## Biogenesis of lysosome-related organelles complex 1 subunit 1 (BLOC1S1) in Homo sapiens [P78537] (entries 1 to 174 of 349)

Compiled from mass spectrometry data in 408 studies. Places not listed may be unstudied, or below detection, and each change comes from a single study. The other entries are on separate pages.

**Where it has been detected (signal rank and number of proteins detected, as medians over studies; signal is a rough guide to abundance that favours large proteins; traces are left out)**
- iPSC-derived dopaminergic neurons — rank 1500 of 8800 (1 study)
- induced neurons — rank 1700 of 7600 (3 studies, 1100 to 4300)
- IMR-90 cells — rank 1700 of 7500 (1 study)
- leukemic stem/progenitor cells — rank 2100 of 7800 (1 study)
- teratoma — rank 1400 of 3400 (1 study)
- mobilized peripheral blood CD34+ cells — rank 2200 of 8300 (1 study)
- blastocyst — rank 2100 of 5800 (1 study)
- HFFF-TERT fibroblasts (Homo sapiens with human cytomegalovirus) — rank 2200 of 5800 (1 study)
- skin fibroblasts — rank 2500 of 7300 (2 studies, 2400 to 2500)
- jejunal enteroids — rank 2400 of 6700 (1 study)
- MV4-11 cells — rank 2500 of 7400 (3 studies, 2400 to 3700)
- A549 cells (Homo sapiens with Severe acute respiratory syndrome coronavirus 2) — rank 2300 of 6000 (2 studies, 2000 to 2600)
- mature monocyte-derived dendritic cells (Homo sapiens with human herpesvirus 1) — rank 1900 of 3800 (1 study)
- stratum corneum — rank 1800 of 3500 (1 study)
- GSC456 glioblastoma stem cells — rank 2600 of 7000 (1 study)
- monocyte-derived macrophages — rank 2400 of 5800 (3 studies, 2300 to 2800)
- VL-17A cells — rank 2400 of 6100 (1 study)
- peripheral blood AML blasts — rank 2400 of 5500 (1 study)
- jejunal enterocytes — rank 2500 of 6200 (1 study)
- OCI-AML2 cells — rank 1700 of 2700 (1 study)
- low-density neutrophils — rank 1800 of 3100 (1 study)
- iPSC-derived microglia — rank 2200 of 4800 (4 studies, 1400 to 3300)
- soleus muscle — rank 2500 of 5800 (1 study)
- intestinal epithelial cell monolayers — rank 2400 of 5500 (1 study)
- iPSC-derived midbrain dopaminergic neurons — rank 2800 of 6800 (2 studies, 2600 to 2900)
- neutrophils — rank 1800 of 3000 (3 studies, 770 to 2300)
- macrophages — rank 2100 of 3900 (1 study)
- lymphoma cell lines — rank 3200 of 9100 (1 study)
- Jurkat cells — rank 2800 of 6500 (9 studies, middle half 2100 to 4000)
- skeletal muscle myotubes — rank 2000 of 3300 (1 study)
- NB1 cells — rank 3100 of 8300 (2 studies, 2600 to 3600)
- diffuse intrinsic pontine glioma cells — rank 2000 of 3300 (1 study)
- OCI-AML3 cells — rank 1900 of 2900 (1 study)
- microglia — rank 2900 of 7200 (1 study)
- HCC1937 cells — rank 2200 of 4100 (1 study)
- kidney — rank 2800 of 6400 (1 study)
- monocyte-derived mature dendritic cells (Homo sapiens with Human alphaherpesvirus 1) — rank 2200 of 3900 (1 study)
- mature monocyte-derived dendritic cells — rank 2200 of 3800 (1 study)
- chronic lymphocytic leukemia cells — rank 2300 of 4000 (2 studies, 2100 to 2400)
- jejunal mucosa — rank 2900 of 6400 (1 study)
- OPM-2 cells — rank 3300 of 8100 (1 study)
- pancreatic neuroendocrine neoplasm — rank 3100 of 7000 (1 study)
- adipose tissue mast cells — rank 2000 of 3000 (1 study)
- blood neutrophils — rank 2400 of 4200 (4 studies, 1700 to 2800)
- MM.1S cells — rank 2900 of 6100 (6 studies, 2500 to 3500)
- GP2d cells — rank 3100 of 6700 (1 study)
- iPSC-derived astrocytes (Homo sapiens with JC polyomavirus) — rank 3300 of 7600 (1 study)
- GAMG cells — rank 3100 of 6600 (1 study)
- iPSC-derived macrophages — rank 2800 of 5300 (3 studies, 1700 to 3300)
- CD4+ T cells — rank 3300 of 7700 (2 studies, 3100 to 3600)
- SK-N-BE(2) cells — rank 3300 of 7600 (1 study)
- Panc 10.05 cells — rank 2800 of 5500 (1 study)
- BeWo b30 cells — rank 2200 of 3300 (1 study)
- KMS-34 cells — rank 2600 of 4700 (1 study)
- CD4+CCR6+ T cells — rank 2700 of 5000 (1 study)
- NALM-6 cells — rank 3400 of 8100 (1 study)
- HaCaT cells (Homo sapiens with Human alphaherpesvirus 1) — rank 2900 of 5800 (1 study)
- valve interstitial cells — rank 3300 of 7600 (1 study)
- monocyte-derived mature dendritic cells (Homo sapiens with Human alphaherpesvirus 2) — rank 2400 of 3900 (1 study)
- hepatocyte-like cells — rank 2200 of 3300 (1 study)
- rectal cancer — rank 2400 of 4000 (1 study)
- breast — rank 3300 of 7300 (1 study)
- Kasumi-1 cells — rank 2300 of 3600 (2 studies, 1900 to 2800)
- retinal pigment epithelium — rank 3300 of 7100 (1 study)
- organotypic epidermis — rank 3200 of 6700 (1 study)
- frontal cortex — rank 2900 of 5500 (2 studies, 2800 to 3000)
- monocyte-derived mature dendritic cells — rank 2400 of 3900 (1 study)
- skin organoid epidermis — rank 3300 of 7100 (1 study)
- AML cells — rank 3000 of 6000 (3 studies, 1500 to 3100)
- iPSC-derived midbrain progenitor cells — rank 3200 of 6700 (1 study)
- LNCaP cells — rank 3400 of 7600 (2 studies, 2700 to 4100)
- induced regulatory T cells — rank 2300 of 3500 (1 study)
- vertebra — rank 3000 of 5700 (1 study)
- H460 cells — rank 3200 of 6500 (1 study)
- ABC-1 cells — rank 2300 of 3300 (1 study)
- Ishikawa cells — rank 3300 of 6800 (1 study)
- Flp-In 293 cells — rank 3600 of 7700 (1 study)
- naive T cells — rank 3000 of 5400 (1 study)
- peripheral blood mononuclear cells — rank 3200 of 6100 (4 studies, 1800 to 3500)
- pancreatic islets — rank 3400 of 6900 (1 study)
- SK-N-SH cells (Homo sapiens with Severe acute respiratory syndrome coronavirus 2) — rank 2800 of 4600 (1 study)
- T47D cells — rank 3100 of 5600 (3 studies, 1400 to 3800)
- anterior lens capsule — rank 3000 of 5500 (1 study)
- MFM223 and MDA-MB-231 cells — rank 3400 of 6900 (1 study)
- skin — rank 3000 of 5400 (1 study)
- THP-1 macrophages — rank 3100 of 5600 (3 studies, 2900 to 4700)
- endothelial colony forming cells — rank 3800 of 8300 (1 study)
- HaCaT cells — rank 3800 of 8400 (3 studies, 2900 to 5800)
- low-grade serous ovarian carcinoma cell lines — rank 3100 of 5500 (1 study)
- exocrine pancreas — rank 3200 of 5800 (2 studies, 2900 to 3500)
- skull — rank 2700 of 4200 (2 studies, 2100 to 3400)
- lung adenocarcinoma cells — rank 3500 of 7100 (2 studies, 3400 to 3600)
- bronchoalveolar lavage fluid — rank 2900 of 4600 (1 study)
- A431 cells — rank 3300 of 6200 (2 studies, 2500 to 4200)
- SaOS-2 cells — rank 3100 of 5400 (2 studies, 2000 to 4200)
- NCI-H660 cells — rank 4200 of 9500 (1 study)
- AC16 cells (Homo sapiens with Severe acute respiratory syndrome coronavirus 2) — rank 2800 of 4400 (1 study)
- memory T cells — rank 3200 of 5500 (1 study)
- DLD-1 cells — rank 4100 of 8900 (3 studies, 2800 to 4300)
- iPSC-derived neuronal cells — rank 3800 of 7600 (1 study)
- liver — rank 3200 of 5300 (3 studies, 2800 to 4100)
- Huh7 cells (Homo sapiens with Severe acute respiratory syndrome coronavirus 2) — rank 2800 of 4200 (1 study)
- SK-N-BE(2)-C cells — rank 3000 of 4700 (1 study)
- BT-474 cells — rank 3400 of 6100 (3 studies, 3400 to 4100)
- cerebral organoids — rank 3800 of 7700 (2 studies, 3700 to 4000)
- HEK293T cells — rank 3700 of 7200 (17 studies, middle half 3600 to 4300)
- prefrontal cortex — rank 4000 of 8500 (1 study)
- SW620 cells — rank 3800 of 7300 (2 studies, 3600 to 3900)
- HEK293 Flp-In cells — rank 4000 of 8400 (1 study)
- T-ALL cells — rank 3800 of 7500 (1 study)
- AMO-1 cells — rank 3200 of 5300 (1 study)
- peripheral blood leukocytes — rank 2800 of 4100 (1 study)
- NCI-H2030 cells — rank 3500 of 6200 (1 study)
- SW1463 cells — rank 4100 of 8600 (1 study)
- MCF-7 cells — rank 3800 of 7300 (10 studies, middle half 3200 to 4500)
- MDA-MB-468 cells — rank 4000 of 8200 (2 studies, 3600 to 4400)
- blood outgrowth endothelial cells — rank 4000 of 8300 (1 study)
- pancreas — rank 3500 of 6400 (2 studies, 2700 to 4400)
- aortic endothelial cells — rank 4100 of 8600 (1 study)
- HepG2 cells — rank 4000 of 8200 (6 studies, 2800 to 5300)
- lung — rank 4200 of 8800 (3 studies, 3700 to 4700)
- A-498 cells — rank 3800 of 7400 (1 study)
- NCI-H292 cells — rank 3500 of 6000 (1 study)
- N/TERT-1 keratinocytes — rank 3700 of 6900 (1 study)
- glioblastoma cells — rank 3800 of 7200 (3 studies, 3500 to 4400)
- LX-2 cells — rank 3800 of 7300 (2 studies, 3400 to 4300)
- pelvis bone marrow — rank 3400 of 5500 (1 study)
- medulloblastoma — rank 4100 of 8200 (1 study)
- Huh7 cells — rank 4100 of 8200 (5 studies, 3700 to 6000)
- U2OS cells — rank 4100 of 8100 (4 studies, 3800 to 4400)
- liver spheroids — rank 3500 of 5900 (1 study)
- MD55A3 cells — rank 4000 of 7700 (1 study)
- medulloblastoma tumor — rank 4100 of 8300 (1 study)
- HUVEC — rank 4200 of 8500 (3 studies, 3200 to 4400)
- Hep3B2.1-7 cells — rank 3700 of 6600 (1 study)
- myotubes — rank 3200 of 4800 (1 study)
- liver endothelial cells — rank 4200 of 8400 (1 study)
- umbilical vein endothelial cells — rank 3600 of 6200 (2 studies, 3500 to 3700)
- cardiac endothelial cells — rank 4200 of 8400 (1 study)
- pancreatic stroma — rank 3300 of 5300 (1 study)
- peripheral blood leukemia cells — rank 3500 of 5600 (3 studies, 2600 to 3600)
- embryonic stem cells — rank 4200 of 8400 (2 studies, 3400 to 5100)
- KCNR cells — rank 4300 of 8700 (1 study)
- MEL202 R625G-DEG cells — rank 4100 of 7900 (1 study)
- LNCaP AI cells — rank 3800 of 6700 (1 study)
- SNU-C5 cells (Homo sapiens with Escherichia coli) — rank 4400 of 9100 (1 study)
- QBI-293 cells — rank 3900 of 7000 (1 study)
- A549 cells — rank 4000 of 7400 (10 studies, middle half 3200 to 4200)
- neural progenitor cells — rank 4000 of 7300 (3 studies, 3900 to 4400)
- germinal vesicle oocytes — rank 3600 of 6000 (1 study)
- Ramos cells — rank 3800 of 6600 (1 study)
- K029A cells — rank 3800 of 6600 (1 study)
- HT-1080 cells — rank 3900 of 6900 (2 studies, 3000 to 4800)
- SNU-C5 cells — rank 4200 of 8000 (1 study)
- PANC-1 cells — rank 4000 of 7200 (4 studies, 3700 to 4600)
- colon organoids — rank 4000 of 7500 (1 study)
- OVSAHO cells — rank 3300 of 5000 (1 study)
- prostate cancer cells — rank 4600 of 9600 (1 study)
- K562 cells — rank 3900 of 6900 (12 studies, middle half 3400 to 4200)
- SUM159PT cells — rank 3600 of 6000 (2 studies, 3600 to 3700)
- MAST109 cells — rank 4400 of 8700 (1 study)
- LP-1 cells — rank 4300 of 8100 (1 study)
- colorectal tumor — rank 4200 of 8000 (2 studies, 3900 to 4600)
- MIA PaCa-2 cells — rank 3900 of 7000 (3 studies, 3900 to 5800)
- lung endothelial cells — rank 4400 of 8500 (1 study)
- HFFF-TERT fibroblasts (Homo sapiens with Human betaherpesvirus 5) — rank 4200 of 7800 (1 study)
- EA.hy926 cells — rank 4200 of 7900 (2 studies, 4200 to 4300)
- ovarian tumor — rank 4100 of 7300 (3 studies, 3700 to 4300)
- kidney endothelial cells — rank 4400 of 8500 (1 study)
- SW480 cells — rank 4200 of 7900 (5 studies, 3400 to 4900)
- U-87 MG cells — rank 4200 of 7900 (2 studies, 3900 to 4500)
- lentoid bodies — rank 4400 of 8700 (1 study)
- SK-MEL-2 cells — rank 3900 of 6600 (1 study)
- iPSC-derived cardiomyocytes — rank 3900 of 6500 (3 studies, 3200 to 5400)